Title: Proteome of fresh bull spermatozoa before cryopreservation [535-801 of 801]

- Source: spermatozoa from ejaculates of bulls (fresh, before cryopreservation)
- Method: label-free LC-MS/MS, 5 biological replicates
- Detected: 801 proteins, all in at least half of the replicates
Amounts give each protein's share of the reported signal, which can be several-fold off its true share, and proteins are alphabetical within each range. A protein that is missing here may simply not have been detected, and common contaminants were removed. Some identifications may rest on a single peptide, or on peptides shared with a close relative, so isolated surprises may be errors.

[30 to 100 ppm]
- A0A3Q1LV05 Uncharacterized protein
- A0A3Q1MQE3 Uncharacterized protein
- A0A3Q1MYB6 Beta-defensin
- A0A4W2CWV6 Glycine cleavage system H protein
- A0A4W2DLG0 Prostate and testis expressed 2
- A0A4W2DWQ7 ABC transporter domain-containing protein
- A0A4W2EXM3 Involucrin
- A0A4W2FA02 RRM domain-containing protein
- A0A4W2FIR4 Uncharacterized protein
- A0A4W2G353 Beta-defensin 1
- A0A4W2GHY9 CUB domain-containing protein
- A0A5B8TVZ0 CEACAM32
- AASS Aminoadipate-semialdehyde synthase [A0A4W2I5U0]
- ACLY ATP-citrate synthase [A0A3Q1LSB6]
- ACSF2 Medium-chain acyl-CoA ligase ACSF2, mitochondrial [Q17QJ1]
- ADAM2 Disintegrin and metalloproteinase domain-containing protein 2 [O77780]
- ALDH5A1 Succinate-semialdehyde dehydrogenase [A0A4W2C4S4]
- ALDH7A1 Aldehyde dehydrogenase (NAD(+)) [A0A3S5ZP98]
- ALDOC Fructose-bisphosphate aldolase [A0A3S5ZPB0]
- APOBEC3A DNA dC->dU-editing enzyme APOBEC-3G [A0A4W2IK40]
- ARF6 ADP ribosylation factor 6 [A0A4W2EJ90]
- ARMC3 Armadillo repeat containing 3 [A0A3Q1ML10]
- ARPC3 Actin-related protein 2/3 complex subunit 3 [Q3T035]
- ARPC4 Actin-related protein 2/3 complex subunit 4 [Q148J6]
- ATP1B3 Sodium/potassium-transporting ATPase subunit beta-3 [Q3T0C6]
- ATP5MJ ATP synthase F(0) complex subunit j, mitochondrial [P14790]
- ATP6V0D1 ATPase H+ transporting V0 subunit d1 [A0A4W2EA26]
- BNIP5 BCL2 interacting protein 5 [A0A4W2EEC3]
- C1orf158 Chromosome 1 open reading frame 158 [A0A4W2CJD0]
- C1orf194 Chromosome 3 C1orf194 homolog [A0A4W2ERV6]
- C22H3orf84 Chromosome 22 C3orf84 homolog [Q2NKS5]
- CAPN2 Calpain-2 catalytic subunit [Q27971]
- CAPZA1 F-actin-capping protein subunit alpha [A0A3Q1LFG8]
- CAST Calpastatin [A0A4W2IP19]
- CATHL4 Cathelicidin-4 [P33046]
- CCDC42 Coiled-coil domain-containing protein 42 [A6QQM8]
- CCT6B Chaperonin containing TCP1 subunit 6B [A0A4W2BSA1]
- CD82 Tetraspanin [A0A3Q1NBQ9]
- CFAP210 Cilia- and flagella- associated protein 210 [E1BJL9]
- CFAP58 Cilia and flagella associated protein 58 [A0A3Q1LXF6]
- CFAP70 Cilia and flagella associated protein 70 [A0A4W2DZ11]
- CKAP4 Cytoskeleton associated protein 4 [F1ME65]
- CLDN4 Claudin-4 [Q6BBL6]
- CLPP ATP-dependent Clp protease proteolytic subunit [A0A4W2HMQ2]
- COX1 Cytochrome c oxidase subunit I [A0A8E6GQM7]
- COX6A1 Cytochrome c oxidase subunit 6A1, mitochondrial [P13182]
- COX7A2L Cytochrome c oxidase subunit 7A-related protein, mitochondrial [A0A4W2CIG6]
- CPT2 Carn_acyltransf domain-containing protein [A0A4W2DJF3]
- CRNKL1 Crooked neck pre-mRNA splicing factor 1 [F1MZT2]
- CSNK1A1 CSNK1A1 protein [Q32LI4]
- CSNK2A2 Casein kinase 2 alpha 2 [A0A4W2GCR6]
- CYB5R3 NADH-cytochrome b5 reductase [A0A3Q1N6T1]
- CYSTM1 Cysteine-rich and transmembrane domain-containing protein 1 [A0A4W2EYJ1]
- DNAH12 Dynein axonemal heavy chain 12 [A0A3Q1M642]
- DNAH2 Dynein axonemal heavy chain 2 [F1MK55]
- DNAH3 Dynein axonemal heavy chain 3 [F1MRU4]
- DNAI2 Dynein axonemal intermediate chain 2 [E1BPM9]
- DNAJB13 DnaJ heat shock protein family (Hsp40) member B13 [A0A4W2IIX2]
- DSTN Destrin [A0A3Q1MFL7]
- EFHB EF-hand domain family member B [A0A4W2FUX9]
- ENDOD1 Endonuclease domain containing 1 [A0A4W2G6P0]
- EPHX1 Epoxide hydrolase [Q3ZCJ6]
- EQTN Equatorin [E1BPY2]
- FAAH Fatty acid amide hydrolase [A0A4W2DGW0]
- FAM162A Protein FAM162A [Q2NKR7]
- FDPS FDPS protein [Q0VCD7]
- G6PD Glucose-6-phosphate 1-dehydrogenase [F1MMK2]
- GAS8 Dynein regulatory complex subunit 4 [A0A3Q1MGE5]
- GEMIN6 Gem nuclear organelle associated protein 6 [A0A4W2CMR0]
- GLUD1 Glutamate dehydrogenase (NAD(P)(+)) [A0A140T871]
- H2AZ2 Histone H2A.V [Q32LA7]
- HINT2 Histidine triad nucleotide binding protein 2 [A0A4W2HG44]
- HSPA4L Heat shock protein family A (Hsp70) member 4 like [A0A3Q1M7L5]
- HSPA8 Heat shock protein family A (Hsp70) member 8 [A0A4W2FJT1]
- JCHAIN Joining chain of multimeric IgA and IgM [A0A4W2IKA2]
- LETM1 Mitochondrial proton/calcium exchanger protein [A0A4W2FBS9]
- LHB Luteinizing hormone subunit beta [A0A4W2CMS0]
- LOC100300759 Cytochrome c oxidase subunit 8 [A0A3Q1MZQ1]
- LOC112447767 Disintegrin and metalloproteinase domain-containing protein 20-like [G3X800]
- LOC113883545 ATP-binding cassette sub-family A member 17-like [A0A4W2HD58]
- LOC113899279 Beta-2-microglobulin [A0A4W2ENT2]
- LOC113902799 Protein FAM209A-like [A0A4W2GRR5]
- LOC529047 Peptidase S1 domain-containing protein [A0A3Q1MCS5]
- MNS1 Meiosis-specific nuclear structural protein 1 [A0A4W2HZD8]
- MPC2 Mitochondrial pyruvate carrier [A0A4W2DH71]
- MS4A14 Membrane spanning 4-domains A14 [F1MLS4]
- ND5 NADH-ubiquinone oxidoreductase chain 5 [E5E758]
- NDUFA11 NADH dehydrogenase [ubiquinone] 1 alpha subcomplex subunit 11 [Q8HXG6]
- NDUFA6 NADH dehydrogenase [ubiquinone] 1 alpha subcomplex subunit 6 [Q02366]
- NDUFC2 NADH dehydrogenase [ubiquinone] 1 subunit C2 [Q02827]
- NDUFS8 NADH dehydrogenase [ubiquinone] iron-sulfur protein 8, mitochondrial [A0A4W2GLZ7]
- NFS1 Cysteine desulfurase, mitochondrial [A5PKG4]
- NGF Beta-nerve growth factor [A0A3Q1LP06]
- NME1-2 Nucleoside diphosphate kinase A 2 [P52175]
- NPC2 NPC intracellular cholesterol transporter 2 [P79345]
- OCIAD1 OCIA domain containing 1 [A0A4W2DEG1]
- ODF3B Outer dense fiber of sperm tails 3B [A0A4W2DS55]
- OLFM4 Olfactomedin 4 [A0A4W2BR63]
- PARK7 Protein deglycase [A0A4W2HYH2]
- PDP1 [Pyruvate dehydrogenase [acetyl-transferring]]-phosphatase 1, mitochondrial [P35816]
- PDPR Pyruvate dehydrogenase phosphatase regulatory subunit, mitochondrial [O46504]
- PFKM ATP-dependent 6-phosphofructokinase [A0A3Q1M6K7]
- PHOSPHO1 Phosphoethanolamine/phosphocholine phosphatase 1 [A0A4W2BZE6]
- PHPT1 14 kDa phosphohistidine phosphatase [A0A4W2DVF4]
- PIGR Polymeric immunoglobulin receptor [A0A4W2FHG6]
- PKP1 Uncharacterized protein [A0A4W2C4X1]
- PLBD1 Phospholipase B-like [A0A4W2HF92]
- PLBD2 Phospholipase B-like [A0A4W2GTS1]
- POC1B POC1 centriolar protein B [A0A3Q1LUP6]
- PPA2 Inorganic diphosphatase [A0A3Q1LXA8]
- PPIB Peptidyl-prolyl cis-trans isomerase B [P80311]
- PPIL6 Peptidyl-prolyl cis-trans isomerase [A0A4W2F964]
- PPP1R32 Protein phosphatase 1 regulatory subunit 32 [A0A4W2BTF7]
- PRSS54 KLKBL4 protein [A5PJD4]
- PSMA3 Proteasome subunit alpha type-3 [Q58DU5]
- PSMA7 Proteasome subunit alpha type-7 [Q3ZBG0]
- PSMB6 Proteasome subunit beta type-6 [Q3MHN0]
- PSMC5 26S proteasome regulatory subunit 8 [A0A3Q1LPN6]
- PSMD2 26S proteasome non-ATPase regulatory subunit 2 [P56701]
- PTGES Prostaglandin E synthase [Q95L14]
- Q7M314 Glutamate-ammonia ligase
- Q9TS10 Dolichyl-diphosphooligosaccharide--protein glycosyltransferase 48 kDa subunit
- RAB3D Ras-related protein Rab-3 [A0A3Q1MDS4]
- RAB7A RAB7A, member RAS oncogene family [A0A4W2BR87]
- RALA Small monomeric GTPase [A0A4W2EB02]
- RGS22 Uncharacterized protein [A0A4W2EL81]
- RNASE4 Ribonuclease 4 [P15467]
- RNH1 Ribonuclease inhibitor [A0A4W2IMR6]
- RPS7 Small ribosomal subunit protein eS7 [A6H769]
- RPSA Small ribosomal subunit protein uS2 [P26452]
- RTN3 Reticulon [A0A4W2BRS5]
- SARS2 Seryl-tRNA synthetase 2 [Q58CS4]
- SCGB1D Secretoglobin family 1D member [A0A452DJD0]
- SEC11A Signal peptidase complex catalytic subunit SEC11 [A0A4W2C8K3]
- SEC61B SEC61 translocon beta subunit [A0A4W2D9Q4]
- SEPTIN10 Septin [A0A4W2HZ11]
- SEPTIN12 Septin 12 [A0A4W2FHM1]
- SIRT3 NAD-dependent protein deacetylase [G5E521]
- SMIM13 Small integral membrane protein 13 [G3MZS1]
- SPACA3 Sperm acrosome membrane-associated protein 3 [A6QQ77]
- SPACA4 Sperm acrosome membrane-associated protein 4 [Q32PB3]
- SPACA5 Sperm acrosome-associated protein 5 [Q32PD6]
- SPCS3 Signal peptidase complex subunit 3 [A0A4W2G158]
- STOM Stomatin [A0A4W2D7U3]
- TECR Very-long-chain enoyl-CoA reductase [Q3ZCD7]
- TFAM Transcription factor A, mitochondrial [A0A4W2IN04]
- THNSL1 Threonine synthase like 1 [A0A4W2GRS8]
- TMEM11 Transmembrane protein 11, mitochondrial [A5D7N3]
- TMEM38B Trimeric intracellular cation channel type B [Q0VC58]
- TSSK1B Testis-specific serine/threonine-protein kinase 1 [G3N2D2]
- TUBB2A Tubulin beta chain [E1BJB1]
- TXNDC8 Thioredoxin domain containing 8 [A0A4W2D695]
- UGP2 UTP--glucose-1-phosphate uridylyltransferase [A0A3Q1MT05]
- VKORC1L1 Vitamin-K-epoxide reductase (warfarin-sensitive) [G3MZM8]
- VRK3 VRK serine/threonine kinase 3 [A0A4W2EKN2]
- WDR1 WD repeat domain 1 [A0A4W2EST1]

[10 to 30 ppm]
- A0A4W2CN20 Galactosidase beta 1 like
- A0A4W2EXH3 Uncharacterized protein
- A0A4W2G4G1 2-iminobutanoate/2-iminopropanoate deaminase
- A0A4W2I722 Testis expressed basic protein 1
- ANXA5 Annexin [A0A3Q1MU33]
- ATP2A2 Calcium-transporting ATPase [A0A3Q1M9U0]
- AUH AU RNA binding methylglutaconyl-CoA hydratase [A0A4W2FY37]
- BCAP29 tRNA-dihydrouridine synthase [A0A4W2IKP9]
- CAPG Macrophage-capping protein [A0A4W2HNF0]
- CC2D1B Coiled-coil and C2 domain containing 1B [A0A4W2HNM0]
- CCDC183 Coiled-coil domain containing 183 [A0A4W2BW70]
- CCDC40 Coiled-coil domain containing 40 [A0A4W2FEP9]
- CCDC81 Coiled-coil domain containing 81 [A0A4W2FXC7]
- CFAP206 Solute carrier family 35 member A1 [A0A4W2IRL7]
- CFAP53 Cilia- and flagella-associated protein 53 [F1N7G5]
- CFAP95 Cilia- and flagella-associated protein 95 [Q32L77]
- CFH Complement factor H [A0A3Q1MP45]
- COX5A Cytochrome c oxidase subunit 5A, mitochondrial [P00426]
- CRABP2 Cellular retinoic acid-binding protein 2 [Q5PXY7]
- CSNK1G2 Non-specific serine/threonine protein kinase [A7MB90]
- CTTN Cortactin [A0A4W2I9Z5]
- CYTB Cytochrome b [A0A8E6GRH3]
- DHRS9 Dehydrogenase/reductase SDR family member 9 [Q8HYR6]
- DNAJA3 DnaJ heat shock protein family (Hsp40) member A3 [A0A4W2HEY9]
- DNAJC11 DnaJ heat shock protein family (Hsp40) member C11 [A0A4W2HXL6]
- DRC1 Dynein regulatory complex protein 1 [A0A3Q1MCB7]
- DYNLRB2 Dynein light chain roadblock-type 2 [A0A4W2HA09]
- EFCAB5 EF-hand calcium binding domain 5 [A0A4W2BPP3]
- ELOC Elongin-C [Q2KII4]
- ENTPD1 ENTPD1 protein [Q32LL7]
- ESD S-formylglutathione hydrolase [A0A4W2DMH5]
- ETHE1 ETHE1 persulfide dioxygenase [A0A4W2I6P0]
- FAM166C Family with sequence similarity 166 member C [A0A4W2H7K9]
- FUCA1 Alpha-L-fucosidase [A0A4W2F6F3]
- GSTT2 Glutathione transferase [A0A3S5ZPD5]
- HMOX2 Heme oxygenase (biliverdin-producing) [A0A4W2HF60]
- HNRNPH1 Heterogeneous nuclear ribonucleoprotein H1 [A0A4W2F6V7]
- HNRNPM Heteroous nuclear ribonucleoprotein M [A0A3Q1MJD5]
- IDH1 Isocitrate dehydrogenase [A0A140T8A5]
- JAGN1 Protein jagunal homolog 1 [Q2NKY9]
- LANCL2 LANCL2 protein [A6QPG6]
- LMNTD2 Lamin tail domain containing 2 [A0A4W2C792]
- LOC113900915 Potassium voltage-gated channel interacting protein 3 [A0A4W2HY53]
- LOC523503 Alpha-mannosidase [E1BHP0]
- LOC526524 Peptidylprolyl isomerase [Q2NKS8]
- LOC777692 Uncharacterized protein [A0A3Q1MS59]
- LRRC23 Leucine-rich repeat-containing protein 23 [Q32KP2]
- LRRK1 Non-specific serine/threonine protein kinase [A0A4W2E8I0]
- MAL2 Mal, T cell differentiation protein 2 [A0A4W2G2D2]
- MAN2C1 Alpha-mannosidase [F1MWT0]
- ME2 Malic enzyme [A0A3Q1MWG7]
- MMEL1 Membrane metalloendopeptidase like 1 [F1MH21]
- MS4A13 Membrane-spanning 4-domains subfamily A member 13 [Q2YDM3]
- NUP155 Nucleoporin 155 [A0A4W2CVY6]
- OAT Ornithine aminotransferase [A0A4W2GMU8]
- OTUB1 Ubiquitin thioesterase [Q3T0Y1]
- PABPC1 Poly(A) binding protein cytoplasmic 1 [A0A4W2HK64]
- PCCA Propionyl-CoA carboxylase alpha chain, mitochondrial [A0A4W2CS24]
- PCCB Propionyl-CoA carboxylase subunit beta [A0A4W2II64]
- PDZD4 Isocitrate dehydrogenase [A0A4W2HQ59]
- PGP Phosphoglycolate phosphatase [A0A4W2HDV3]
- PHGDH D-3-phosphoglycerate dehydrogenase [Q5EAD2]
- PMPCA Mitochondrial-processing peptidase subunit alpha [Q0P5M8]
- PPP2CB Serine/threonine-protein phosphatase 2A catalytic subunit beta isoform [Q0P594]
- PPP2R5A Serine/threonine-protein phosphatase 2A 56 kDa regulatory subunit [A0A4W2E407]
- PPP3CB Serine/threonine-protein phosphatase [A0A4W2CD78]
- PPP6C Serine/threonine-protein phosphatase [A0A4W2HTJ4]
- PRCP Prolylcarboxypeptidase [A0A4W2GGA2]
- PRTN3 Proteinase 3 [A0A4W2H961]
- PRXL2B Prostamide/prostaglandin F synthase [Q58CY6]
- PSMB2 Proteasome subunit beta [A0A452DHV9]
- PSMB3 Proteasome subunit beta type-3 [P33672]
- PSMB4 Proteasome subunit beta type-4 [Q3T108]
- PSMD13 26S proteasome non-ATPase regulatory subunit 13 [A0A4W2E7X9]
- PTBP3 Polypyrimidine tract binding protein 3 [A0A4W2FM51]
- PTPA Serine/threonine-protein phosphatase 2A activator [A0A4W2FUX7]
- Q2EGT5 Calmegin-like
- RAB10 RAB10 protein [A6QLS9]
- RAB8A Ras-related protein Rab-8A [A4FV54]
- RDX Radixin [A0A4W2GC40]
- RPL11 60S ribosomal protein L11 [A0A3Q1N8F8]
- RPS8 40S ribosomal protein S8 [A0A3Q1LPB5]
- RSPH14 Radial spoke head 14 homolog [A0A4W2E8K8]
- RUVBL1 RuvB-like helicase [A0A4W2DUZ8]
- SERPINA5 Plasma serine protease inhibitor [A0A3Q1LP66]
- SLC25A11 Mitochondrial 2-oxoglutarate/malate carrier protein [P22292]
- SLC25A22 Solute carrier family 25 member 22 [A0A4W2IJX3]
- SOD1 Superoxide dismutase [Cu-Zn] [P00442]
- SPAG8 Uncharacterized protein [A0A4W2EHN4]
- SPCS1 Signal peptidase complex subunit 1 [A0A3Q1MNJ4]
- SPMIP4 Sperm-associated microtubule inner protein 4 [E1B9R1]
- SUOX Sulfite oxidase [A0A4W2F3Z4]
- TMED2 Transmembrane p24 trafficking protein 2 [A0A4W2CDZ8]
- TMEM126A Transmembrane protein 126A [Q32L86]
- TMEM65 Transmembrane protein 65 [Q0VCH8]
- TMX1 Thioredoxin-related transmembrane protein 1 [Q0Z7W6]
- TOMM40 Mitochondrial import receptor subunit TOM40 homolog [Q1LZB5]
- TSSK6 Testis specific serine kinase 6 [F1N2S7]
- TXNRD2 Thioredoxin reductase 2 [A0A4W2I1F8]
- ZMYND12 Zinc finger MYND-type containing 12 [E1BDM7]

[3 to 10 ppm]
- A0A4W2CI69 Fibronectin type-II domain-containing protein
- CYB5D1 Cytochrome b5 domain containing 1 [A0A3Q1LQK0]
- EFCAB3 EF-hand calcium-binding domain-containing protein 3 [Q2T9P0]
- GARIN5B DUF3699 domain-containing protein [G3MY97]
- GUCA1ANB GUCA1A neighbor [A0A4W2FBR8]
- MYG1 Chromosome 12 open reading frame 10 [A0A4W2EPG9]
- PC Pyruvate carboxylase [A0A4W2HVK1]
- PDK3 Protein-serine/threonine kinase [A0A4W2GP42]
- SLC25A10 Solute carrier family 25 member 10 [A0A4W2FXP1]
- SPATA3 Spermatogenesis associated 3 [A0A4W2G1P1]
- TSSK3 Testis specific serine kinase 3 [A0A4W2FRE9]